== Mus musculus Jupiter microtubule associated homolog 2 (Jpt2) [Q6PGH2] (entries 1 to 182 of 364) ==

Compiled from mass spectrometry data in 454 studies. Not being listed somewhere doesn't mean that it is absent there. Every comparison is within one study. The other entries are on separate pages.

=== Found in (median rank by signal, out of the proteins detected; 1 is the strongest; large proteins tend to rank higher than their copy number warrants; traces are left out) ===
mini-oocytes; no. 170 of 6000 (1 study)
full-grown oocytes; no. 210 of 3200 (2 studies, 200 to 210)
late 2-cell embryo; no. 270 of 5200 (2 studies, 180 to 360)
late 1-cell embryo; no. 280 of 5200 (2 studies, 160 to 410)
pancreatic epithelial cells; no. 350 of 5400 (1 study)
lung adenocarcinoma cells; no. 410 of 5500 (1 study)
pancreatic cancer cells; no. 470 of 7100 (1 study)
oocytes and preimplantation embryos; no. 290 of 2600 (1 study)
small cell lung cancer cells; no. 450 of 5700 (1 study)
MII oocytes; no. 450 of 5200 (3 studies, 230 to 530)
pluripotent stem cells; no. 540 of 7000 (1 study)
head; no. 550 of 5800 (1 study)
renal proximal tubule cells; no. 330 of 2000 (1 study)
Pfa1 cells; no. 510 of 4100 (1 study)
4-cell embryo; no. 380 of 2000 (3 studies, 280 to 570)
small intestine; no. 610 of 5200 (1 study)
posterior presomitic mesoderm; no. 750 of 7400 (1 study)
ovary; no. 780 of 7900 (1 study)
oocytes; no. 400 of 2000 (7 studies, 170 to 1300)
embryo; no. 650 of 5400 (2 studies, 520 to 790)
blood progenitor cells; no. 860 of 8300 (1 study)
pancreas; no. 810 of 7000 (3 studies, 270 to 1100)
hepatoma cells; no. 910 of 8600 (1 study)
1-cell embryo; no. 450 of 2000 (2 studies, 250 to 650)
anterior presomitic mesoderm; no. 890 of 7500 (1 study)
somites; no. 900 of 7500 (1 study)
mast cells; no. 850 of 6600 (1 study)
BMA3.1A7 cells; no. 780 of 5500 (1 study)
8-cell embryo; no. 520 of 2400 (3 studies, 400 to 610)
MEF cells; no. 770 of 5100 (1 study)
Hepa 1-6 cells; no. 950 of 7800 (1 study)
embryonic cerebral cortex; no. 860 of 6200 (2 studies, 820 to 900)
pancreatic islets; no. 840 of 5900 (5 studies, 620 to 3100)
spermatogonia; no. 870 of 5900 (2 studies, 630 to 1100)
pancreatic beta cells; no. 590 of 2700 (2 studies, 260 to 910)
2-cell embryo; no. 490 of 1800 (2 studies, 370 to 610)
neocortex; no. 820 of 5100 (1 study)
J774A.1 cells; no. 880 of 5900 (1 study)
neural progenitor cells; no. 580 of 2400 (3 studies, 580 to 720)
lineage-negative bone marrow cells; no. 760 of 4000 (1 study)
Paneth cells (Mus musculus with Salmonella enterica); no. 820 of 4600 (1 study)
bone marrow inflammatory monocytes; no. 990 of 6700 (1 study)
mammary tumor cells; no. 630 of 2700 (1 study)
Renca cells; no. 380 of 920 (1 study)
neuroblastoma tumor; no. 1100 of 8200 (2 studies, 910 to 1400)
Paneth cells; no. 850 of 4600 (1 study)
large intestine; no. 1100 of 7300 (1 study)
Hoxb8 progenitor cells; no. 880 of 4800 (1 study)
blastocyst; no. 840 of 4300 (4 studies, 510 to 1200)
morula; no. 660 of 2400 (4 studies, 330 to 800)
leukemia stem cells; no. 1100 of 6100 (2 studies, 820 to 1300)
embryonic stem cells; no. 960 of 4900 (26 studies, middle half 740 to 1200)
fetal liver HSPCs; no. 850 of 3800 (1 study)
MutuDC cells; no. 1100 of 6400 (1 study)
BV-2 cells; no. 1100 of 6100 (4 studies, 1000 to 1400)
C2C12 myoblasts; no. 600 of 1700 (1 study)
retinal progenitor cells; no. 1000 of 4700 (1 study)
preMegE bone marrow progenitors; no. 950 of 4200 (1 study)
embryonic fibroblasts; no. 1100 of 5000 (25 studies, middle half 800 to 1400)
reticulocytes; no. 670 of 1900 (1 study)
MPC3 cells; no. 770 of 2500 (1 study)
lens; no. 860 of 3100 (2 studies, 820 to 890)
E0771 cells; no. 1200 of 6000 (1 study)
pancreatic cancer organoids; no. 1100 of 5100 (1 study)
preCFU-E bone marrow progenitors; no. 1000 of 4400 (1 study)
germinal vesicle oocytes; no. 970 of 3800 (2 studies, 630 to 1300)
cardiac outflow tract; no. 1300 of 6200 (1 study)
AML cells; no. 1200 of 5600 (1 study)
bEnd.3 cells; no. 1200 of 5300 (2 studies)
B16-F10 cells; no. 1400 of 7400 (1 study)
RAW264.7 cells; no. 1200 of 5300 (3 studies, 1200 to 1500)
bone marrow monocytes; no. 1100 of 4100 (1 study)
NIH-3T3 cells; no. 1200 of 4600 (8 studies, middle half 700 to 1400)
immortalized bone marrow-derived macrophages; no. 1200 of 4400 (5 studies, 600 to 1900)
Pfa1 embryonic fibroblasts; no. 760 of 1900 (1 study)
femur; no. 1400 of 6200 (1 study)
embryo head; no. 1500 of 7400 (1 study)
iKras PDAC cells; no. 1300 of 5100 (1 study)
cardiac endothelial cells; no. 830 of 2100 (1 study)
cultured microglia; no. 1500 of 7000 (1 study)
GT1-7 cells; no. 1100 of 3700 (1 study)
fibroblasts; no. 1400 of 6400 (2 studies, 1200 to 1600)
kidney medullary cells; no. 1200 of 4200 (1 study)
Ba/F3 cells; no. 1300 of 4900 (3 studies, 1300 to 2400)
RIL-175 cells; no. 800 of 1900 (1 study)
MIN6 cells; no. 1400 of 5600 (2 studies, 1300 to 1500)
LM3 cells; no. 1400 of 5800 (1 study)
spermatocytes; no. 1600 of 7000 (1 study)
intestinal organoids; no. 1300 of 4600 (3 studies, 1300 to 1800)
lens fiber cells; no. 930 of 2300 (1 study)
macrophages; no. 1400 of 5500 (2 studies, 1300 to 1600)
Th2 cells; no. 1700 of 7200 (2 studies, 1400 to 1900)
AML12 cells; no. 1300 of 4100 (3 studies, 840 to 1300)
pelvis; no. 1600 of 6100 (1 study)
Hoxb8-derived macrophages; no. 1400 of 5100 (2 studies, 1300 to 1600)
microglia; no. 1600 of 6100 (6 studies, 1100 to 2100)
bone marrow-derived macrophages; no. 1300 of 4300 (10 studies, middle half 1100 to 1900)
skin fibroblasts; no. 1500 of 5400 (1 study)
abscess interface (Mus musculus with Staphylococcus aureus); no. 970 of 2200 (1 study)
blood myeloid cells; no. 1600 of 6000 (1 study)
Hoxb8-FL cells; no. 1100 of 2600 (1 study)
mIMCD-3 cells; no. 1500 of 5100 (2 studies)
podocytes; no. 1800 of 7400 (1 study)
intestine; no. 1900 of 7600 (3 studies, 1400 to 2200)
gonadal adipose tissue; no. 1700 of 6400 (1 study)
tail tendon; no. 1000 of 2300 (1 study)
hematopoietic progenitor cells; no. 1800 of 6600 (1 study)
inhibitory forebrain neurons; no. 1400 of 3800 (1 study)
forearm bone; no. 1800 of 6400 (1 study)
primary hepatocytes; no. 1600 of 4900 (2 studies, 1400 to 1800)
gastruloids; no. 1600 of 5000 (1 study)
stomach; no. 2000 of 7700 (3 studies, 1700 to 2400)
spleen; no. 2000 of 7000 (10 studies, middle half 1800 to 2400)
kidney cortex; no. 990 of 1800 (1 study)
peritoneal macrophages; no. 1900 of 6800 (1 study)
bone marrow pro/pre-B cells; no. 1600 of 4200 (1 study)
IMG microglial cells; no. 2100 of 7700 (2 studies, 1700 to 2500)
bone marrow-derived macrophages (Mus musculus with Mycobacterium avium); no. 1100 of 2100 (1 study)
muscle stem cells; no. 1900 of 5900 (2 studies, 690 to 3000)
Neuro-2a cells; no. 2000 of 6900 (3 studies, 1800 to 2200)
CT26 cells; no. 1100 of 2100 (1 study)
prostate; no. 1400 of 3100 (2 studies, 1300 to 1500)
epididymal white adipose tissue; no. 1900 of 5500 (4 studies, 1200 to 3300)
cochlea; no. 970 of 1500 (1 study)
metaphase II oocytes; no. 1000 of 1600 (1 study)
kidney abscess (Mus musculus with Staphylococcus aureus); no. 1200 of 2100 (1 study)
ML-1 cells; no. 2200 of 7100 (1 study)
3T3-L1 adipocytes; no. 1400 of 3000 (1 study)
LLC cells; no. 1900 of 5500 (1 study)
NCU10K cells; no. 1600 of 3600 (1 study)
TtT/GF cells; no. 1200 of 2000 (1 study)
gonadal white adipocytes; no. 2300 of 7600 (1 study)
round spermatids; no. 2000 of 6100 (2 studies, 1600 to 2400)
T cells; no. 2100 of 6100 (3 studies, 1400 to 2800)
cortical neurons; no. 2100 of 6000 (5 studies, 850 to 3200)
cytotoxic T cells; no. 2100 of 6600 (5 studies, 1700 to 2900)
peritoneal exudate cells; no. 1800 of 4700 (1 study)
marginal zone B cells; no. 1900 of 4900 (1 study)
neural stem cells; no. 1700 of 4000 (3 studies, 420 to 2500)
hepatocytes; no. 2100 of 5800 (2 studies, 720 to 3400)
splenic marginal zone B cells; no. 1900 of 4900 (1 study)
lung tumor; no. 1900 of 5000 (2 studies, 1700 to 2200)
colon crypt stem cells; no. 1100 of 1600 (1 study)
calvarial osteoblasts; no. 1900 of 4800 (1 study)
kidney; no. 2200 of 6300 (10 studies, middle half 1700 to 4200)
splenic red pulp macrophages; no. 2200 of 6400 (1 study)
CGR8 cells; no. 2200 of 6000 (1 study)
CD4+ T cells; no. 2400 of 7100 (7 studies, 1200 to 4000)
granulosa cells; no. 1600 of 3200 (1 study)
skin; no. 2100 of 5500 (2 studies, 1700 to 2500)
jejunum; no. 2400 of 6700 (2 studies, 1600 to 3200)
CD8+ T cells; no. 2400 of 6600 (11 studies, middle half 1800 to 3400)
KPK cells; no. 1800 of 3700 (1 study)
reprogrammed hepatocytes; no. 1800 of 3800 (1 study)
bone marrow-derived dendritic cells; no. 1700 of 3200 (1 study)
muscle satellite cells; no. 1500 of 2700 (1 study)
bone marrow; no. 2000 of 4400 (4 studies, 1400 to 2300)
blood plasma; no. 1500 of 2400 (1 study)
lymph node T cells; no. 2500 of 7000 (1 study)
pericytes; no. 2100 of 5000 (1 study)
colon epithelial cells; no. 2500 of 6800 (3 studies, 550 to 3600)
spinal cord stem cell cultures; no. 2700 of 7700 (1 study)
spinal cord; no. 1800 of 3400 (4 studies, 1000 to 3300)
activated splenocytes; no. 2200 of 5000 (1 study)
spleen T cells; no. 1800 of 3300 (1 study)
visceral adipose tissue; no. 2500 of 6300 (2 studies, 560 to 4400)
B16 cells; no. 2300 of 5600 (1 study)
skeletal muscle; no. 2500 of 6500 (3 studies, 2100 to 4600)
blood basophils; no. 1900 of 3700 (1 study)
peritoneal mast cells; no. 2200 of 4700 (1 study)
immortalized macrophages; no. 2200 of 4900 (1 study)
pre-B cells; no. 1800 of 3100 (1 study)
thymus; no. 2800 of 7800 (3 studies, 1400 to 4100)
sublingual gland; no. 2000 of 3900 (1 study)
cortex; no. 2600 of 6700 (1 study)
brain endothelial cells; no. 2100 of 4300 (1 study)
heart left ventricle; no. 1700 of 2900 (1 study)
saliva; no. 1600 of 2200 (1 study)
Hoxb8-derived neutrophils; no. 2100 of 3900 (1 study)
cecum; no. 2200 of 4200 (1 study)
CLU177 cells; no. 2100 of 4100 (1 study)
primary myoblasts; no. 2400 of 5000 (2 studies, 2200 to 2600)